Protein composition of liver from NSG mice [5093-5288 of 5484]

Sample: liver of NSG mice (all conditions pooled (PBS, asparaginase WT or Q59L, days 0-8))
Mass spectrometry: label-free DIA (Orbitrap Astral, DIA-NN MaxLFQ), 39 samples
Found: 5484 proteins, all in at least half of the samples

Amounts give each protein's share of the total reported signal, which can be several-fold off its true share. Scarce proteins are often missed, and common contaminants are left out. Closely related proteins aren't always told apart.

B3galt6 – Beta-1,3-galactosyltransferase 6 — 6.9 ppm, found in 26 of 39
Ralgapa2 – Ral GTPase-activating protein subunit alpha-2 — 6.9 ppm, found in 28 of 39
Dennd2b – DENN domain-containing protein 2B — 6.9 ppm, found in 21 of 39
Abitram – Protein Abitram — 6.9 ppm, found in 21 of 39
Mcm7 – DNA replication licensing factor MCM7 — 6.9 ppm, found in 25 of 39
Sirpa – Tyrosine-protein phosphatase non-receptor type substrate 1 — 6.9 ppm, found in 25 of 39
Oit3 – Oncoprotein-induced transcript 3 protein — 6.9 ppm, found in 31 of 39
Map4k5 – Mitogen-activated protein kinase kinase kinase kinase 5 — 6.8 ppm, found in 26 of 39
Eepd1 – Endonuclease/exonuclease/phosphatase family domain-containing protein 1 — 6.8 ppm, found in 25 of 39
Knop1 – Lysine-rich nucleolar protein 1 — 6.8 ppm, found in 26 of 39
Plxnb1 – Plexin-B1 — 6.8 ppm, found in 22 of 39
Pelp1 – Proline-, glutamic acid- and leucine-rich protein 1 — 6.8 ppm, found in 22 of 39
Trex1 – Three-prime repair exonuclease 1 — 6.8 ppm, found in 31 of 39
Trappc9 – Trafficking protein particle complex subunit 9 — 6.8 ppm, found in 27 of 39
Slc30a5 – Proton-coupled zinc antiporter SLC30A5 — 6.8 ppm, found in 23 of 39
Pus7l – Pseudouridylate synthase PUS7L — 6.8 ppm, found in 25 of 39
Shoc2 – Leucine-rich repeat protein SHOC-2 — 6.8 ppm, found in 33 of 39
Actr1b – Beta-centractin — 6.8 ppm, found in 25 of 39
Ppic – Peptidyl-prolyl cis-trans isomerase C — 6.8 ppm, found in 26 of 39
Abhd4 – (Lyso)-N-acylphosphatidylethanolamine lipase — 6.8 ppm, found in 23 of 39
Serpina7 – Thyroxine-binding globulin — 6.8 ppm, found in 22 of 39
Tbl1x – F-box-like/WD repeat-containing protein TBL1X — 6.7 ppm, found in 23 of 39
Gatc – Glutamyl-tRNA(Gln) amidotransferase subunit C, mitochondrial — 6.7 ppm, found in 29 of 39
Med4 – Mediator of RNA polymerase II transcription subunit 4 — 6.7 ppm, found in 27 of 39
Arl2 – ADP-ribosylation factor-like protein 2 — 6.7 ppm, found in 22 of 39
Znhit2 – Zinc finger HIT domain-containing protein 2 — 6.7 ppm, found in 32 of 39
Spg21 – Maspardin — 6.7 ppm, found in 21 of 39
Znf148 – Zinc finger protein 148 — 6.7 ppm, found in 27 of 39
Zmat2 – Zinc finger matrin-type protein 2 — 6.7 ppm, found in 27 of 39
Dock8 – Dedicator of cytokinesis protein 8 — 6.7 ppm, found in 23 of 39
Sigirr – Single Ig IL-1-related receptor — 6.7 ppm, found in 26 of 39
Limch1 – LIM and calponin homology domains-containing protein 1 — 6.7 ppm, found in 28 of 39
Tgfb1 – Transforming growth factor beta-1 proprotein — 6.7 ppm, found in 21 of 39
Pde2a – cGMP-dependent 3',5'-cyclic phosphodiesterase — 6.7 ppm, found in 23 of 39
Washc3 – WASH complex subunit 3 — 6.7 ppm, found in 23 of 39
Slfn5 – Schlafen family member 5 — 6.7 ppm, found in 24 of 39
Gga2 – ADP-ribosylation factor-binding protein GGA2 — 6.7 ppm, found in 23 of 39
Pla2g7 – Platelet-activating factor acetylhydrolase — 6.7 ppm, found in 22 of 39
Anapc1 – Anaphase-promoting complex subunit 1 — 6.6 ppm, found in 27 of 39
Mtrr – Methionine synthase reductase — 6.6 ppm, found in 26 of 39
Wdr20 – WD repeat-containing protein 20 — 6.6 ppm, found in 28 of 39
Arhgef16 – Rho guanine nucleotide exchange factor 16 — 6.6 ppm, found in 27 of 39
Wwp1 – NEDD4-like E3 ubiquitin-protein ligase WWP1 — 6.6 ppm, found in 23 of 39
Rae1 – mRNA export factor — 6.6 ppm, found in 26 of 39
Nedd1 – Protein NEDD1 — 6.6 ppm, found in 30 of 39
Zyg11b – Protein zyg-11 homolog B — 6.6 ppm, found in 20 of 39
Cops7b – COP9 signalosome complex subunit 7b — 6.6 ppm, found in 28 of 39
Ttc4 – Tetratricopeptide repeat protein 4 — 6.6 ppm, found in 22 of 39
Galnt1 – Polypeptide N-acetylgalactosaminyltransferase 1 — 6.6 ppm, found in 24 of 39
Mbnl2 – Muscleblind-like protein 2 — 6.6 ppm, found in 32 of 39
Ints4 – Integrator complex subunit 4 — 6.5 ppm, found in 30 of 39
Irgm2 – Immunity-related GTPase family M protein 2 — 6.5 ppm, found in 29 of 39
Fkbp8 – Peptidyl-prolyl cis-trans isomerase FKBP8 — 6.5 ppm, found in 25 of 39
Galnt7 – N-acetylgalactosaminyltransferase 7 — 6.5 ppm, found in 21 of 39
Pikfyve – 1-phosphatidylinositol 3-phosphate 5-kinase — 6.5 ppm, found in 26 of 39
Ccnk – Cyclin-K — 6.5 ppm, found in 25 of 39
Dock10 – Dedicator of cytokinesis protein 10 — 6.5 ppm, found in 20 of 39
Mpzl2 – Myelin protein zero-like protein 2 — 6.5 ppm, found in 25 of 39
Ncoa1 – Nuclear receptor coactivator 1 — 6.5 ppm, found in 25 of 39
Swi5 – DNA repair protein SWI5 homolog — 6.4 ppm, found in 26 of 39
Itgb3 – Integrin beta-3 — 6.4 ppm, found in 27 of 39
Grk6 – G protein-coupled receptor kinase 6 — 6.4 ppm, found in 21 of 39
Mettl16 – RNA N(6)-adenosine-methyltransferase METTL16 — 6.4 ppm, found in 26 of 39
Dnajc22 – DnaJ homolog subfamily C member 22 — 6.4 ppm, found in 30 of 39
Znf263 – Zinc finger protein 263 — 6.4 ppm, found in 27 of 39
Tmbim6 – Bax inhibitor 1 — 6.4 ppm, found in 25 of 39
Nfkb2 – Nuclear factor NF-kappa-B p100 subunit — 6.4 ppm, found in 24 of 39
Fryl – FRY like transcription coactivator — 6.4 ppm, found in 23 of 39
Kidins220 – Kinase D-interacting substrate of 220 kDa — 6.4 ppm, found in 22 of 39
Tmtc3 – Protein O-mannosyl-transferase TMTC3 — 6.4 ppm, found in 21 of 39
Prkd2 – Serine/threonine-protein kinase D2 — 6.4 ppm, found in 28 of 39
Ikbkb – Inhibitor of nuclear factor kappa-B kinase subunit beta — 6.4 ppm, found in 21 of 39
Itga9 – Integrin alpha-9 — 6.4 ppm, found in 22 of 39
Pold3 – DNA polymerase delta subunit 3 — 6.4 ppm, found in 25 of 39
Phka1 – Phosphorylase b kinase regulatory subunit alpha, skeletal muscle isoform — 6.3 ppm, found in 20 of 39
Ccnl1 – Cyclin-L1 — 6.3 ppm, found in 22 of 39
Tlr3 – Toll-like receptor 3 — 6.3 ppm, found in 22 of 39
Mical1 – [F-actin]-monooxygenase MICAL1 — 6.3 ppm, found in 21 of 39
Pan2 – PAN2-PAN3 deadenylation complex catalytic subunit Pan2 — 6.3 ppm, found in 25 of 39
Ap4s1 – AP-4 complex subunit sigma-1 — 6.3 ppm, found in 27 of 39
Blzf1 – Golgin-45 — 6.3 ppm, found in 23 of 39
Ankrd49 – Ankyrin repeat domain-containing protein 49 — 6.3 ppm, found in 30 of 39
Prkci – Protein kinase C iota type — 6.3 ppm, found in 24 of 39
Nle1 – Notchless protein homolog 1 — 6.3 ppm, found in 31 of 39
Pacs2 – Phosphofurin acidic cluster sorting protein 2 — 6.2 ppm, found in 20 of 39
Lgals1 – Galectin-1 — 6.2 ppm, found in 23 of 39
Nf1 – Neurofibromin — 6.2 ppm, found in 22 of 39
Pard6b – Partitioning defective 6 homolog beta — 6.1 ppm, found in 23 of 39
Notch2 – Neurogenic locus notch homolog protein 2 — 6.1 ppm, found in 26 of 39
Nup188 – Nucleoporin NUP188 — 6.1 ppm, found in 20 of 39
Pde4c – 3',5'-cyclic-AMP phosphodiesterase 4C — 6.1 ppm, found in 21 of 39
Timp3 – Metalloproteinase inhibitor 3 — 6.1 ppm, found in 24 of 39
Cdk18 – Cyclin-dependent kinase 18 — 6.1 ppm, found in 25 of 39
Rpusd2 – Pseudouridylate synthase RPUSD2 — 6.1 ppm, found in 22 of 39
Kif3a – Kinesin-like protein KIF3A — 6.1 ppm, found in 24 of 39
Azi2 – 5-azacytidine-induced protein 2 — 6.1 ppm, found in 28 of 39
Ints12 – Integrator complex subunit 12 — 6.1 ppm, found in 36 of 39
Rac2 – Ras-related C3 botulinum toxin substrate 2 — 6.1 ppm, found in 23 of 39
Atg4b – Cysteine protease ATG4B — 6 ppm, found in 27 of 39
R3hcc1l – Coiled-coil domain-containing protein R3HCC1L — 6 ppm, found in 22 of 39
Nop9 – Nucleolar protein 9 — 6 ppm, found in 26 of 39
Dusp28 – Dual specificity phosphatase 28 — 6 ppm, found in 27 of 39
Polr1f – DNA-directed RNA polymerase I subunit RPA43 — 6 ppm, found in 23 of 39
Wfs1 – Wolframin — 6 ppm, found in 25 of 39
Fam168a – Protein FAM168A — 6 ppm, found in 21 of 39
Clptm1l – Lipid scramblase CLPTM1L — 6 ppm, found in 23 of 39
Rasal2 – RAS protein activator like 2 — 6 ppm, found in 21 of 39
Tyw5 – tRNA wybutosine-synthesizing protein 5 — 5.9 ppm, found in 22 of 39
Slc39a4 – Zinc transporter ZIP4 — 5.9 ppm, found in 22 of 39
Sh3pxd2a – SH3 and PX domain-containing protein 2A — 5.9 ppm, found in 30 of 39
Tasor – Protein TASOR — 5.9 ppm, found in 26 of 39
Elmo1 – Engulfment and cell motility protein 1 — 5.9 ppm, found in 23 of 39
Snrnp27 – U4/U6.U5 small nuclear ribonucleoprotein 27 kDa protein — 5.9 ppm, found in 24 of 39
Dctn6 – Dynactin subunit 6 — 5.9 ppm, found in 24 of 39
Phldb1 – Pleckstrin homology-like domain family B member 1 — 5.9 ppm, found in 22 of 39
Tshz1 – Teashirt homolog 1 — 5.9 ppm, found in 24 of 39
Isyna1 – Inositol-3-phosphate synthase 1 — 5.8 ppm, found in 20 of 39
Cnnm3 – Metal transporter CNNM3 — 5.8 ppm, found in 23 of 39
Idua – Alpha-L-iduronidase — 5.8 ppm, found in 21 of 39
Igfbp3 – Insulin-like growth factor-binding protein 3 — 5.8 ppm, found in 20 of 39
Slc35e1 – Solute carrier family 35 member E1 — 5.8 ppm, found in 25 of 39
Zmiz2 – Zinc finger MIZ domain-containing protein 2 — 5.8 ppm, found in 21 of 39
Q9CWU4 – UPF0690 protein C1orf52 homolog — 5.8 ppm, found in 27 of 39
Elmod2 – ELMO domain-containing protein 2 — 5.8 ppm, found in 20 of 39
Rbms2 – RNA-binding motif, single-stranded-interacting protein 2 — 5.8 ppm, found in 21 of 39
Stx6 – Syntaxin-6 — 5.8 ppm, found in 23 of 39
Atp11b – Phospholipid-transporting ATPase IF — 5.8 ppm, found in 23 of 39
Ark2n – Protein ARK2N — 5.8 ppm, found in 26 of 39
Map4k3 – Mitogen-activated protein kinase kinase kinase kinase 3 — 5.7 ppm, found in 28 of 39
Mrpl30 – Large ribosomal subunit protein uL30m — 5.7 ppm, found in 24 of 39
Trit1 – tRNA dimethylallyltransferase — 5.7 ppm, found in 25 of 39
Slc25a32 – Solute carrier family 25 member 32 — 5.7 ppm, found in 24 of 39
Borcs7 – BLOC-1-related complex subunit 7 — 5.7 ppm, found in 21 of 39
Ssna1 – Microtubule nucleation factor SSNA1 — 5.7 ppm, found in 24 of 39
Abhd5 – 1-acylglycerol-3-phosphate O-acyltransferase ABHD5 — 5.7 ppm, found in 22 of 39
Adgre1 – Adhesion G protein-coupled receptor E1 — 5.7 ppm, found in 22 of 39
St3gal3 – CMP-N-acetylneuraminate-beta-1,4-galactoside alpha-2,3-sialyltransferase — 5.7 ppm, found in 24 of 39
Bcar3 – Breast cancer anti-estrogen resistance protein 3 homolog — 5.7 ppm, found in 24 of 39
Qtrt2 – Queuine tRNA-ribosyltransferase accessory subunit 2 — 5.6 ppm, found in 21 of 39
Zgpat – Zinc finger CCCH-type with G patch domain-containing protein — 5.6 ppm, found in 24 of 39
Ripk3 – Receptor-interacting serine/threonine-protein kinase 3 — 5.6 ppm, found in 28 of 39
Ppm1l – Protein phosphatase 1L — 5.6 ppm, found in 24 of 39
Ube2z – Ubiquitin-conjugating enzyme E2 Z — 5.6 ppm, found in 20 of 39
Ints8 – Integrator complex subunit 8 — 5.6 ppm, found in 21 of 39
Clcn3 – H(+)/Cl(-) exchange transporter 3 — 5.6 ppm, found in 22 of 39
Phrf1 – PHD and RING finger domain-containing protein 1 — 5.6 ppm, found in 24 of 39
Znf592 – Zinc finger protein 592 — 5.6 ppm, found in 24 of 39
Vps8 – Vacuolar protein sorting-associated protein 8 homolog — 5.6 ppm, found in 20 of 39
Oasl1 – 2'-5'-oligoadenylate synthase-like protein 1 — 5.6 ppm, found in 20 of 39
Rrp8 – Ribosomal RNA-processing protein 8 — 5.6 ppm, found in 25 of 39
Anapc7 – Anaphase-promoting complex subunit 7 — 5.5 ppm, found in 23 of 39
Polr2j – DNA-directed RNA polymerase II subunit RPB11 — 5.5 ppm, found in 22 of 39
Slc2a1 – Solute carrier family 2, facilitated glucose transporter member 1 — 5.5 ppm, found in 25 of 39
Cir1 – Corepressor interacting with RBPJ 1 — 5.5 ppm, found in 25 of 39
Coq10a – Coenzyme Q-binding protein COQ10 homolog B, mitochondrial — 5.5 ppm, found in 20 of 39
Anks4b – Ankyrin repeat and SAM domain-containing protein 4B — 5.5 ppm, found in 24 of 39
Kif13a – Kinesin-like protein KIF13A — 5.5 ppm, found in 24 of 39
Hmcn1 – Hemicentin-1 — 5.5 ppm, found in 22 of 39
Pak1ip1 – p21-activated protein kinase-interacting protein 1 — 5.5 ppm, found in 20 of 39
Exd2 – Exonuclease 3'-5' domain-containing protein 2 — 5.5 ppm, found in 26 of 39
Ntan1 – Protein N-terminal asparagine amidohydrolase — 5.4 ppm, found in 24 of 39
Akap8l – A-kinase anchor protein 8-like — 5.4 ppm, found in 26 of 39
Pop1 – Processing of 1, ribonuclease P/MRP family, (S. cerevisiae) — 5.4 ppm, found in 21 of 39
Stx12 – Syntaxin-12 — 5.4 ppm, found in 21 of 39
Avl9 – Late secretory pathway protein AVL9 homolog — 5.4 ppm, found in 20 of 39
Rnf10 – E3 ubiquitin-protein ligase RNF10 — 5.4 ppm, found in 29 of 39
Atxn1l – Ataxin-1-like — 5.4 ppm, found in 27 of 39
Ubr2 – E3 ubiquitin-protein ligase UBR2 — 5.4 ppm, found in 23 of 39
Eif1ad – Probable RNA-binding protein EIF1AD — 5.4 ppm, found in 23 of 39
Rps5 – Small ribosomal subunit protein uS7 — 5.4 ppm, found in 23 of 39
Phospho2 – Pyridoxal phosphate phosphatase PHOSPHO2 — 5.4 ppm, found in 24 of 39
C1galt1c1 – C1GALT1-specific chaperone 1 — 5.3 ppm, found in 27 of 39
Nosip – Nitric oxide synthase-interacting protein — 5.3 ppm, found in 27 of 39
Itga8 – Integrin alpha-8 — 5.3 ppm, found in 22 of 39
Ap3s2 – AP-3 complex subunit sigma-2 — 5.3 ppm, found in 22 of 39
Atg13 – Autophagy-related protein 13 — 5.3 ppm, found in 23 of 39
Pold2 – DNA polymerase delta subunit 2 — 5.3 ppm, found in 26 of 39
Pdp2 – [Pyruvate dehydrogenase [acetyl-transferring]]-phosphatase 2, mitochondrial — 5.3 ppm, found in 24 of 39
Tfcp2 – Alpha-globin transcription factor CP2 — 5.3 ppm, found in 26 of 39
Cdk17 – Cyclin-dependent kinase 17 — 5.3 ppm, found in 25 of 39
Pphln1 – Periphilin-1 — 5.3 ppm, found in 22 of 39
Fam76b – Protein FAM76B — 5.3 ppm, found in 31 of 39
Slc22a7 – Solute carrier family 22 member 7 — 5.3 ppm, found in 21 of 39
Fam185a – Protein FAM185A — 5.3 ppm, found in 21 of 39
Tmem176b – Transmembrane protein 176B — 5.3 ppm, found in 27 of 39
Phf6 – PHD finger protein 6 — 5.2 ppm, found in 24 of 39
Ppp2r1b – Serine/threonine-protein phosphatase 2A 65 kDa regulatory subunit A beta isoform — 5.2 ppm, found in 24 of 39
Nol9 – Polynucleotide 5'-hydroxyl-kinase NOL9 — 5.2 ppm, found in 21 of 39
Terf2 – Telomeric repeat-binding factor 2 — 5.2 ppm, found in 22 of 39
Itga6 – Integrin alpha-6 — 5.2 ppm, found in 21 of 39
Depdc7 – DEP domain-containing protein 7 — 5.2 ppm, found in 26 of 39
Fam210a – Protein FAM210A — 5.2 ppm, found in 30 of 39
Sirt1 – NAD-dependent protein deacetylase sirtuin-1 — 5.2 ppm, found in 29 of 39
Trmt1l – tRNA (guanine(27)-N(2))-dimethyltransferase — 5.2 ppm, found in 25 of 39
Slu7 – Pre-mRNA-splicing factor SLU7 — 5.2 ppm, found in 21 of 39
Ankrd27 – Ankyrin repeat domain-containing protein 27 — 5.2 ppm, found in 27 of 39